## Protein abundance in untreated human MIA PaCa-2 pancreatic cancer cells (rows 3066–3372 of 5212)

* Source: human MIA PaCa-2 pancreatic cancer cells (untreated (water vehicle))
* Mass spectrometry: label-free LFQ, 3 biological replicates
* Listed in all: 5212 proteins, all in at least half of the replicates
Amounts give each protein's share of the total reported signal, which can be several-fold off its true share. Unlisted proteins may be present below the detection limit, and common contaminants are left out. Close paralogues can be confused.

HPF1 (Histone PARylation factor 1) [Q9NWY4]: 39 ppm; ETNK1 (Ethanolamine kinase 1) [Q9HBU6]: 39 ppm; CDS2 (Phosphatidate cytidylyltransferase 2) [O95674]: 39 ppm; GTPBP1 (GTP-binding protein 1) [O00178]: 39 ppm; INTS3 (Integrator complex subunit 3) [Q68E01]: 39 ppm; MEPCE (7SK snRNA methylphosphate capping enzyme) [Q7L2J0]: 39 ppm; DDX52 (Probable ATP-dependent RNA helicase DDX52) [Q9Y2R4]: 39 ppm; DHX16 (Pre-mRNA-splicing factor ATP-dependent RNA helicase DHX16) [O60231]: 39 ppm; POLR2A (DNA-directed RNA polymerase II subunit RPB1) [P24928]: 39 ppm; RIC8A (Chaperone Ric-8A) [Q9NPQ8]: 39 ppm; MNAT1 (CDK-activating kinase assembly factor MAT1) [P51948]: 39 ppm; URB1 (Nucleolar pre-ribosomal-associated protein 1) [O60287]: 38 ppm; NAPG (Gamma-soluble NSF attachment protein) [Q99747]: 38 ppm; SMG6 (Telomerase-binding protein EST1A) [Q86US8]: 38 ppm; SRGAP2 (SLIT-ROBO Rho GTPase-activating protein 2) [O75044]: 38 ppm; PDF (Peptide deformylase, mitochondrial) [Q9HBH1]: 38 ppm.
HKDC1 (Hexokinase HKDC1) [Q2TB90]: 38 ppm; SLC35E1 (Solute carrier family 35 member E1) [Q96K37]: 38 ppm; C1orf174 (UPF0688 protein C1orf174) [Q8IYL3]: 38 ppm, detected in 2 of 3; TMEM120A (Transmembrane protein 120A) [Q9BXJ8]: 38 ppm; MAPK9 (Mitogen-activated protein kinase 9) [P45984]: 38 ppm; TBC1D9B (TBC1 domain family member 9B) [Q66K14]: 38 ppm; METTL1 (tRNA (guanine-N(7)-)-methyltransferase) [Q9UBP6]: 38 ppm; GINS1 (DNA replication complex GINS protein PSF1) [Q14691]: 38 ppm; SLU7 (Pre-mRNA-splicing factor SLU7) [O95391]: 38 ppm; HLTF (Helicase-like transcription factor) [Q14527]: 38 ppm; HSDL1 (Inactive hydroxysteroid dehydrogenase-like protein 1) [Q3SXM5]: 38 ppm; GCLC (Glutamate--cysteine ligase catalytic subunit) [P48506]: 38 ppm; PARVA (Alpha-parvin) [Q9NVD7]: 38 ppm; GLYR1 (Cytokine-like nuclear factor N-PAC) [Q49A26]: 38 ppm; CLPB (Mitochondrial disaggregase) [Q9H078]: 38 ppm; SDSL (Serine dehydratase-like) [Q96GA7]: 38 ppm.
FRG1 (Protein FRG1) [Q14331]: 38 ppm; AGTRAP (Type-1 angiotensin II receptor-associated protein) [Q6RW13]: 38 ppm; ETHE1 (Persulfide dioxygenase ETHE1, mitochondrial) [O95571]: 38 ppm; KIF1B (Kinesin-like protein KIF1B) [O60333]: 38 ppm; TRMT5 (tRNA (guanine(37)-N(1))-methyltransferase) [Q32P41]: 38 ppm; POLRMT (DNA-directed RNA polymerase, mitochondrial) [O00411]: 38 ppm; GATD1 (Glutamine amidotransferase-like class 1 domain-containing protein 1) [Q8NB37]: 38 ppm; WASHC2A (WASH complex subunit 2A) [Q641Q2]: 38 ppm; IFIT5 (Interferon-induced protein with tetratricopeptide repeats 5) [Q13325]: 38 ppm; NT5C3B (7-methylguanosine phosphate-specific 5'-nucleotidase) [Q969T7]: 38 ppm; BAG4 (BAG family molecular chaperone regulator 4) [O95429]: 38 ppm, detected in 2 of 3; GRIPAP1 (GRIP1-associated protein 1) [Q4V328]: 38 ppm; EDC3 (Enhancer of mRNA-decapping protein 3) [Q96F86]: 38 ppm; GTF3C2 (General transcription factor 3C polypeptide 2) [Q8WUA4]: 38 ppm; KIF3A (Kinesin-like protein KIF3A) [Q9Y496]: 38 ppm; STAG2 (Cohesin subunit SA-2) [Q8N3U4]: 38 ppm.
MRPL20 (Large ribosomal subunit protein bL20m) [Q9BYC9]: 38 ppm; ACSS1 (Acetyl-coenzyme A synthetase 2-like, mitochondrial) [Q9NUB1]: 38 ppm; SHPK (Sedoheptulokinase) [Q9UHJ6]: 38 ppm; POLD3 (DNA polymerase delta subunit 3) [Q15054]: 38 ppm; CNOT2 (CCR4-NOT transcription complex subunit 2) [Q9NZN8]: 38 ppm; PIP5K1A (Phosphatidylinositol 4-phosphate 5-kinase type-1 alpha) [Q99755]: 38 ppm; USP47 (Ubiquitin carboxyl-terminal hydrolase 47) [Q96K76]: 38 ppm; CRELD2 (Protein disulfide isomerase CRELD2) [Q6UXH1]: 38 ppm; PURA (Transcriptional activator protein Pur-alpha) [Q00577]: 38 ppm; PPP1R11 (E3 ubiquitin-protein ligase PPP1R11) [O60927]: 38 ppm; PLBD1 (Phospholipase B-like 1) [Q6P4A8]: 37 ppm; PEX11B (Peroxisomal membrane protein 11B) [O96011]: 37 ppm; GMPR2 (GMP reductase 2) [Q9P2T1]: 37 ppm; WDFY1 (WD repeat and FYVE domain-containing protein 1) [Q8IWB7]: 37 ppm; H6PD (GDH/6PGL endoplasmic bifunctional protein) [O95479]: 37 ppm; NDUFS7 (NADH dehydrogenase [ubiquinone] iron-sulfur protein 7, mitochondrial) [O75251]: 37 ppm.
ABCB7 (Iron-sulfur clusters transporter ABCB7, mitochondrial) [O75027]: 37 ppm; HELLS (Lymphoid-specific helicase) [Q9NRZ9]: 37 ppm; DNAJC13 (DnaJ homolog subfamily C member 13) [O75165]: 37 ppm; ATL3 (Atlastin-3) [Q6DD88]: 37 ppm; ASS1 (Argininosuccinate synthase) [P00966]: 37 ppm, detected in 2 of 3; MTIF2 (Translation initiation factor IF-2, mitochondrial) [P46199]: 37 ppm; ERCC2 (General transcription and DNA repair factor IIH helicase subunit XPD) [P18074]: 37 ppm; DDA1 (DET1- and DDB1-associated protein 1) [Q9BW61]: 37 ppm; PUDP (Pseudouridine-5'-phosphatase) [Q08623]: 37 ppm; COX15 (Heme A synthase COX15) [Q7KZN9]: 37 ppm; TP53RK (EKC/KEOPS complex subunit TP53RK) [Q96S44]: 37 ppm; PI4KB (Phosphatidylinositol 4-kinase beta) [Q9UBF8]: 37 ppm; C11orf54 (Ester hydrolase C11orf54) [Q9H0W9]: 37 ppm; TTI2 (TELO2-interacting protein 2) [Q6NXR4]: 37 ppm; PLPP2 (Phospholipid phosphatase 2) [O43688]: 37 ppm; AGL (Glycogen debranching enzyme) [P35573]: 37 ppm.
MTPAP (Poly(A) RNA polymerase, mitochondrial) [Q9NVV4]: 37 ppm; ATG16L1 (Autophagy-related protein 16-1) [Q676U5]: 37 ppm; TRRAP (Transformation/transcription domain-associated protein) [Q9Y4A5]: 37 ppm; MARK2 (Serine/threonine-protein kinase MARK2) [Q7KZI7]: 37 ppm; IKBKG (NF-kappa-B essential modulator) [Q9Y6K9]: 37 ppm; NELFA (Negative elongation factor A) [Q9H3P2]: 37 ppm; SIL1 (Nucleotide exchange factor SIL1) [Q9H173]: 37 ppm; MBLAC2 (Acyl-coenzyme A thioesterase MBLAC2) [Q68D91]: 37 ppm; FSD1 (Fibronectin type III and SPRY domain-containing protein 1) [Q9BTV5]: 37 ppm; AP5B1 (AP-5 complex subunit beta-1) [Q2VPB7]: 37 ppm, detected in 2 of 3; SEC11A (Signal peptidase complex catalytic subunit SEC11A) [P67812]: 37 ppm; RAMAC (RNA guanine-N7 methyltransferase activating subunit) [Q9BTL3]: 37 ppm; ASB9 (Ankyrin repeat and SOCS box protein 9) [Q96DX5]: 37 ppm; PIGK (GPI-anchor transamidase) [Q92643]: 37 ppm; CISD2 (CDGSH iron-sulfur domain-containing protein 2) [Q8N5K1]: 37 ppm; CCDC51 (Mitochondrial potassium channel) [Q96ER9]: 37 ppm.
CCDC97 (Coiled-coil domain-containing protein 97) [Q96F63]: 37 ppm; GNB1L (Guanine nucleotide-binding protein subunit beta-like protein 1) [Q9BYB4]: 37 ppm; DNAJB4 (DnaJ homolog subfamily B member 4) [Q9UDY4]: 37 ppm; NDUFAF7 (Protein arginine methyltransferase NDUFAF7, mitochondrial) [Q7L592]: 37 ppm; URM1 (Ubiquitin-related modifier 1) [Q9BTM9]: 37 ppm; MARK3 (MAP/microtubule affinity-regulating kinase 3) [P27448]: 37 ppm; MALSU1 (Mitochondrial assembly of ribosomal large subunit protein 1) [Q96EH3]: 37 ppm, detected in 2 of 3; WDR4 (tRNA (guanine-N(7)-)-methyltransferase non-catalytic subunit WDR4) [P57081]: 37 ppm; GBA1 (Lysosomal acid glucosylceramidase) [P04062]: 37 ppm; CDC23 (Cell division cycle protein 23 homolog) [Q9UJX2]: 37 ppm; CPSF4 (Cleavage and polyadenylation specificity factor subunit 4) [O95639]: 37 ppm; TUT7 (Terminal uridylyltransferase 7) [Q5VYS8]: 37 ppm; TOE1 (Target of EGR1 protein 1) [Q96GM8]: 37 ppm; TAOK1 (Serine/threonine-protein kinase TAO1) [Q7L7X3]: 37 ppm; ZNF629 (Zinc finger protein 629) [Q9UEG4]: 37 ppm; MGAT2 (Alpha-1,6-mannosyl-glycoprotein 2-beta-N-acetylglucosaminyltransferase) [Q10469]: 37 ppm.
MOV10 (Helicase MOV-10) [Q9HCE1]: 36 ppm; CHM (Rab proteins geranylgeranyltransferase component A 1) [P24386]: 36 ppm; MACROH2A2 (Core histone macro-H2A.2) [Q9P0M6]: 36 ppm; GINS2 (DNA replication complex GINS protein PSF2) [Q9Y248]: 36 ppm; TUBGCP2 (Gamma-tubulin complex component 2) [Q9BSJ2]: 36 ppm; DUS3L (tRNA-dihydrouridine(47) synthase [NAD(P)(+)]-like) [Q96G46]: 36 ppm; HACD2 (Very-long-chain (3R)-3-hydroxyacyl-CoA dehydratase 2) [Q6Y1H2]: 36 ppm; STARD7 (StAR-related lipid transfer protein 7, mitochondrial) [Q9NQZ5]: 36 ppm; BICD2 (Protein bicaudal D homolog 2) [Q8TD16]: 36 ppm; TRAPPC5 (Trafficking protein particle complex subunit 5) [Q8IUR0]: 36 ppm; SS18 (Protein SSXT) [Q15532]: 36 ppm; R3HDM1 (R3H domain-containing protein 1) [Q15032]: 36 ppm; COMMD3 (COMM domain-containing protein 3) [Q9UBI1]: 36 ppm; AKAP17A (A-kinase anchor protein 17A) [Q02040]: 36 ppm; DPH2 (2-(3-amino-3-carboxypropyl)histidine synthase subunit 2) [Q9BQC3]: 36 ppm; POLA1 (DNA polymerase alpha catalytic subunit) [P09884]: 36 ppm.
IRAK1 (Interleukin-1 receptor-associated kinase 1) [P51617]: 36 ppm; XPO4 (Exportin-4) [Q9C0E2]: 36 ppm; C5orf22 (UPF0489 protein C5orf22) [Q49AR2]: 36 ppm; LRRC41 (Leucine-rich repeat-containing protein 41) [Q15345]: 36 ppm; SCYL2 (SCY1-like protein 2) [Q6P3W7]: 36 ppm; BPHL (Serine hydrolase BPHL) [Q86WA6]: 36 ppm; AACS (Acetoacetyl-CoA synthetase) [Q86V21]: 36 ppm; HIGD1A/HIGD1C (HIG1 domain family member 1A, mitochondrial) [Q9Y241]: 36 ppm; NFS1 (Cysteine desulfurase) [Q9Y697]: 36 ppm; ZBTB7A (Zinc finger and BTB domain-containing protein 7A) [O95365]: 36 ppm; NAA25 (N-alpha-acetyltransferase 25, NatB auxiliary subunit) [Q14CX7]: 36 ppm; OSGEP (tRNA N6-adenosine threonylcarbamoyltransferase) [Q9NPF4]: 36 ppm; COL5A2 (Collagen alpha-2(V) chain) [P05997]: 36 ppm; TERF2 (Telomeric repeat-binding factor 2) [Q15554]: 36 ppm; ORC2 (Origin recognition complex subunit 2) [Q13416]: 36 ppm; SRSF4 (Serine/arginine-rich splicing factor 4) [Q08170]: 36 ppm.
CAMK2G (Calcium/calmodulin-dependent protein kinase type II subunit gamma) [Q13555]: 36 ppm; KIF3B (Kinesin-like protein KIF3B) [O15066]: 36 ppm; NSUN5 (28S rRNA (cytosine-C(5))-methyltransferase) [Q96P11]: 36 ppm; AKAP8 (A-kinase anchor protein 8) [O43823]: 36 ppm; BNIP3L (BCL2/adenovirus E1B 19 kDa protein-interacting protein 3-like) [O60238]: 36 ppm, detected in 2 of 3; BABAM2 (BRISC and BRCA1-A complex member 2) [Q9NXR7]: 36 ppm; LAMTOR2 (Ragulator complex protein LAMTOR2) [Q9Y2Q5]: 36 ppm; NUP58 (Nucleoporin p58/p45) [Q9BVL2]: 36 ppm; RAB22A (Ras-related protein Rab-22A) [Q9UL26]: 36 ppm; PTDSS1 (Phosphatidylserine synthase 1) [P48651]: 36 ppm; NCBP2AS2 (Protein NCBP2AS2) [Q69YL0]: 36 ppm; FARS2 (Phenylalanine--tRNA ligase, mitochondrial) [O95363]: 36 ppm; ACOT1/ACOT2 (Acyl-coenzyme A thioesterase 1) [Q86TX2]: 36 ppm; DHRS7B (Dehydrogenase/reductase SDR family member 7B) [Q6IAN0]: 36 ppm; FMR1 (Fragile X messenger ribonucleoprotein 1) [Q06787]: 36 ppm; TSEN34 (tRNA-splicing endonuclease subunit Sen34) [Q9BSV6]: 36 ppm.
TMEM106B (Transmembrane protein 106B) [Q9NUM4]: 36 ppm; ALG2 (Alpha-1,3/1,6-mannosyltransferase ALG2) [Q9H553]: 36 ppm; SAPCD2 (Suppressor APC domain-containing protein 2) [Q86UD0]: 36 ppm; POLR1F (DNA-directed RNA polymerase I subunit RPA43) [Q3B726]: 36 ppm; KRI1 (Protein KRI1 homolog) [Q8N9T8]: 36 ppm; HIF1AN (Hypoxia-inducible factor 1-alpha inhibitor) [Q9NWT6]: 36 ppm; FBXO30 (F-box only protein 30) [Q8TB52]: 36 ppm; GNL3L (Guanine nucleotide-binding protein-like 3-like protein) [Q9NVN8]: 35 ppm; NUB1 (NEDD8 ultimate buster 1) [Q9Y5A7]: 35 ppm; CEPT1 (Choline/ethanolaminephosphotransferase 1) [Q9Y6K0]: 35 ppm; BRAT1 (Integrator complex assembly factor BRAT1) [Q6PJG6]: 35 ppm; GPATCH4 (G patch domain-containing protein 4) [Q5T3I0]: 35 ppm; ARRB2 (Beta-arrestin-2) [P32121]: 35 ppm; VAV2 (Guanine nucleotide exchange factor VAV2) [P52735]: 35 ppm; ECT2 (Protein ECT2) [Q9H8V3]: 35 ppm; TRNT1 (CCA tRNA nucleotidyltransferase 1, mitochondrial) [Q96Q11]: 35 ppm.
MRPL48 (Large ribosomal subunit protein mL48) [Q96GC5]: 35 ppm; ATG4B (Cysteine protease ATG4B) [Q9Y4P1]: 35 ppm; LCLAT1 (Lysocardiolipin acyltransferase 1) [Q6UWP7]: 35 ppm; EMC8 (ER membrane protein complex subunit 8) [O43402]: 35 ppm; EIF2AK4 (eIF-2-alpha kinase GCN2) [Q9P2K8]: 35 ppm; PRIM2 (DNA primase large subunit) [P49643]: 35 ppm; STRN (Striatin) [O43815]: 35 ppm; RP2 (Protein XRP2) [O75695]: 35 ppm; GLA (Alpha-galactosidase A) [P06280]: 35 ppm; DESI1 (Desumoylating isopeptidase 1) [Q6ICB0]: 35 ppm; SRFBP1 (Serum response factor-binding protein 1) [Q8NEF9]: 35 ppm; SNUPN (Snurportin-1) [O95149]: 35 ppm; ATP6AP1 (V-type proton ATPase subunit S1) [Q15904]: 35 ppm; OCRL (Inositol polyphosphate 5-phosphatase OCRL) [Q01968]: 35 ppm; AGO1 (Protein argonaute-1) [Q9UL18]: 35 ppm; ITPR3 (Inositol 1,4,5-trisphosphate-gated calcium channel ITPR3) [Q14573]: 35 ppm.
WRAP73 (WD repeat-containing protein WRAP73) [Q9P2S5]: 35 ppm, detected in 2 of 3; SLAIN2 (SLAIN motif-containing protein 2) [Q9P270]: 35 ppm; RABEPK (Rab9 effector protein with kelch motifs) [Q7Z6M1]: 35 ppm; NUDT9 (ADP-ribose pyrophosphatase, mitochondrial) [Q9BW91]: 35 ppm; SELENOT (Thioredoxin reductase-like selenoprotein T) [P62341]: 35 ppm; AUP1 (Lipid droplet-regulating VLDL assembly factor AUP1) [Q9Y679]: 35 ppm; UPF2 (Regulator of nonsense transcripts 2) [Q9HAU5]: 35 ppm; RCOR1 (REST corepressor 1) [Q9UKL0]: 35 ppm; BRD2 (Bromodomain-containing protein 2) [P25440]: 35 ppm; KNTC1 (Kinetochore-associated protein 1) [P50748]: 35 ppm; GGH (Gamma-glutamyl hydrolase) [Q92820]: 35 ppm; IREB2 (Iron-responsive element-binding protein 2) [P48200]: 35 ppm; DCAF1 (DDB1- and CUL4-associated factor 1) [Q9Y4B6]: 35 ppm; HYI (Putative hydroxypyruvate isomerase) [Q5T013]: 35 ppm; TPRKB (EKC/KEOPS complex subunit TPRKB) [Q9Y3C4]: 35 ppm; SEL1L (Protein sel-1 homolog 1) [Q9UBV2]: 35 ppm.
C1orf122 (Uncharacterized protein C1orf122) [Q6ZSJ8]: 34 ppm, detected in 2 of 3; NDUFB5 (NADH dehydrogenase [ubiquinone] 1 beta subcomplex subunit 5, mitochondrial) [O43674]: 34 ppm; CISD1 (CDGSH iron-sulfur domain-containing protein 1) [Q9NZ45]: 34 ppm; ABT1 (Activator of basal transcription 1) [Q9ULW3]: 34 ppm; NUP210 (Nuclear pore membrane glycoprotein 210) [Q8TEM1]: 34 ppm; ALG5 (Dolichyl-phosphate beta-glucosyltransferase) [Q9Y673]: 34 ppm; DNAJC5 (DnaJ homolog subfamily C member 5) [Q9H3Z4]: 34 ppm; ABCC1 (Multidrug resistance-associated protein 1) [P33527]: 34 ppm; PNPO (Pyridoxine-5'-phosphate oxidase) [Q9NVS9]: 34 ppm; CKAP2 (Cytoskeleton-associated protein 2) [Q8WWK9]: 34 ppm; TTC38 (Tetratricopeptide repeat protein 38) [Q5R3I4]: 34 ppm; PTPN23 (Tyrosine-protein phosphatase non-receptor type 23) [Q9H3S7]: 34 ppm; SAAL1 (Protein SAAL1) [Q96ER3]: 34 ppm; CHAC2 (Glutathione-specific gamma-glutamylcyclotransferase 2) [Q8WUX2]: 34 ppm; MEAK7 (MTOR-associated protein MEAK7) [Q6P9B6]: 34 ppm; BTAF1 (TATA-binding protein-associated factor 172) [O14981]: 34 ppm.
SLC25A24 (Mitochondrial adenyl nucleotide antiporter SLC25A24) [Q6NUK1]: 34 ppm; STX12 (Syntaxin-12) [Q86Y82]: 34 ppm; CDCP1 (CUB domain-containing protein 1) [Q9H5V8]: 34 ppm; MIEN1 (Migration and invasion enhancer 1) [Q9BRT3]: 34 ppm; RRP36 (Ribosomal RNA processing protein 36 homolog) [Q96EU6]: 34 ppm; CERT1 (Ceramide transfer protein) [Q9Y5P4]: 34 ppm; PARN (Poly(A)-specific ribonuclease PARN) [O95453]: 34 ppm; THYN1 (Thymocyte nuclear protein 1) [Q9P016]: 34 ppm; MAPKAPK2 (MAP kinase-activated protein kinase 2) [P49137]: 34 ppm; ERGIC3 (Endoplasmic reticulum-Golgi intermediate compartment protein 3) [Q9Y282]: 34 ppm; MFAP1 (Microfibrillar-associated protein 1) [P55081]: 34 ppm; CHD1 (Chromodomain-helicase-DNA-binding protein 1) [O14646]: 34 ppm; FNBP1L (Formin-binding protein 1-like) [Q5T0N5]: 34 ppm; NDUFB3 (NADH dehydrogenase [ubiquinone] 1 beta subcomplex subunit 3) [O43676]: 34 ppm, detected in 2 of 3; TSSC4 (U5 small nuclear ribonucleoprotein TSSC4) [Q9Y5U2]: 34 ppm; STX8 (Syntaxin-8) [Q9UNK0]: 34 ppm.
NCBP3 (Nuclear cap-binding protein subunit 3) [Q53F19]: 34 ppm; SLC4A1AP (Kanadaptin) [Q9BWU0]: 34 ppm; STX5 (Syntaxin-5) [Q13190]: 34 ppm; TSG101 (Tumor susceptibility gene 101 protein) [Q99816]: 34 ppm; MAN2B1 (Lysosomal alpha-mannosidase) [O00754]: 34 ppm; PLBD2 (Putative phospholipase B-like 2) [Q8NHP8]: 34 ppm; SAP30BP (SAP30-binding protein) [Q9UHR5]: 34 ppm; MPG (DNA-3-methyladenine glycosylase) [P29372]: 34 ppm; CRYL1 (Lambda-crystallin homolog) [Q9Y2S2]: 34 ppm; EHD4 (EH domain-containing protein 4) [Q9H223]: 34 ppm; PDLIM3 (PDZ and LIM domain protein 3) [Q53GG5]: 34 ppm; DHRS11 (Dehydrogenase/reductase SDR family member 11) [Q6UWP2]: 34 ppm; C2CD5 (C2 domain-containing protein 5) [Q86YS7]: 34 ppm; RNASEH1 (Ribonuclease H1) [O60930]: 34 ppm; CNOT7 (CCR4-NOT transcription complex subunit 7) [Q9UIV1]: 34 ppm; OTULIN (Ubiquitin thioesterase otulin) [Q96BN8]: 34 ppm.
POGK (Pogo transposable element with KRAB domain) [Q9P215]: 34 ppm; CTH (Cystathionine gamma-lyase) [P32929]: 34 ppm; ATG5 (Autophagy protein 5) [Q9H1Y0]: 34 ppm; TCEAL3/TCEAL5/TCEAL6 (Transcription elongation factor A protein-like 3) [Q969E4]: 34 ppm; RNF25 (E3 ubiquitin-protein ligase RNF25) [Q96BH1]: 34 ppm; MCRIP1 (Mapk-regulated corepressor-interacting protein 1) [C9JLW8]: 34 ppm; MAN2A1 (Alpha-mannosidase 2) [Q16706]: 34 ppm; DOCK7 (Dedicator of cytokinesis protein 7) [Q96N67]: 34 ppm; STXBP1 (Syntaxin-binding protein 1) [P61764]: 33 ppm; ARFGEF2 (Brefeldin A-inhibited guanine nucleotide-exchange protein 2) [Q9Y6D5]: 33 ppm; NVL (Nuclear valosin-containing protein-like) [O15381]: 33 ppm; RNF113A (E3 ubiquitin-protein ligase RNF113A) [O15541]: 33 ppm; AAR2 (Protein AAR2 homolog) [Q9Y312]: 33 ppm; UCKL1 (Uridine-cytidine kinase-like 1) [Q9NWZ5]: 33 ppm; RABEP2 (Rab GTPase-binding effector protein 2) [Q9H5N1]: 33 ppm; NUDT16L1 (Tudor-interacting repair regulator protein) [Q9BRJ7]: 33 ppm.
ERI1 (3'-5' exoribonuclease 1) [Q8IV48]: 33 ppm; TOP2B (DNA topoisomerase 2-beta) [Q02880]: 33 ppm; NPC1 (NPC intracellular cholesterol transporter 1) [O15118]: 33 ppm; THOC1 (THO complex subunit 1) [Q96FV9]: 33 ppm; BCAP29 (B-cell receptor-associated protein 29) [Q9UHQ4]: 33 ppm; FAM114A1 (Protein NOXP20) [Q8IWE2]: 33 ppm; PBXIP1 (Pre-B-cell leukemia transcription factor-interacting protein 1) [Q96AQ6]: 33 ppm; PEX14 (Peroxisomal membrane protein PEX14) [O75381]: 33 ppm; DUS2 (tRNA-dihydrouridine(20) synthase [NAD(P)+]-like) [Q9NX74]: 33 ppm; NDUFAF1 (Complex I intermediate-associated protein 30, mitochondrial) [Q9Y375]: 33 ppm; ZNF622 (Cytoplasmic 60S subunit biogenesis factor ZNF622) [Q969S3]: 33 ppm; FAM210A (Protein FAM210A) [Q96ND0]: 33 ppm; SETD3 (Actin-histidine N-methyltransferase) [Q86TU7]: 33 ppm; NARF (Nuclear prelamin A recognition factor) [Q9UHQ1]: 33 ppm; GAK (Cyclin-G-associated kinase) [O14976]: 33 ppm; ORC3 (Origin recognition complex subunit 3) [Q9UBD5]: 33 ppm.
SPAG5 (Sperm-associated antigen 5) [Q96R06]: 33 ppm; DECR2 (Peroxisomal 2,4-dienoyl-CoA reductase [(3E)-enoyl-CoA-producing]) [Q9NUI1]: 33 ppm; PHF3 (PHD finger protein 3) [Q92576]: 33 ppm; PEX3 (Peroxisomal biogenesis factor 3) [P56589]: 33 ppm; TMED1 (Transmembrane emp24 domain-containing protein 1) [Q13445]: 33 ppm; NUDT12 (NAD-capped RNA hydrolase NUDT12) [Q9BQG2]: 33 ppm, detected in 2 of 3; CYB5R1 (NADH-cytochrome b5 reductase 1) [Q9UHQ9]: 33 ppm; TOX4 (TOX high mobility group box family member 4) [O94842]: 33 ppm; PPP4R1 (Serine/threonine-protein phosphatase 4 regulatory subunit 1) [Q8TF05]: 33 ppm; ITCH (E3 ubiquitin-protein ligase Itchy homolog) [Q96J02]: 33 ppm; MGAT1 (Alpha-1,3-mannosyl-glycoprotein 2-beta-N-acetylglucosaminyltransferase) [P26572]: 33 ppm; CRIPT (Cysteine-rich PDZ-binding protein) [Q9P021]: 33 ppm; MORF4L2 (Mortality factor 4-like protein 2) [Q15014]: 33 ppm; CYP27C1 (Cytochrome P450 27C1) [Q4G0S4]: 33 ppm; AGO2 (Protein argonaute-2) [Q9UKV8]: 33 ppm; ERBIN (Erbin) [Q96RT1]: 33 ppm.
TAB1 (TGF-beta-activated kinase 1 and MAP3K7-binding protein 1) [Q15750]: 33 ppm; STMN3 (Stathmin-3) [Q9NZ72]: 33 ppm; NDUFB9 (NADH dehydrogenase [ubiquinone] 1 beta subcomplex subunit 9) [Q9Y6M9]: 33 ppm.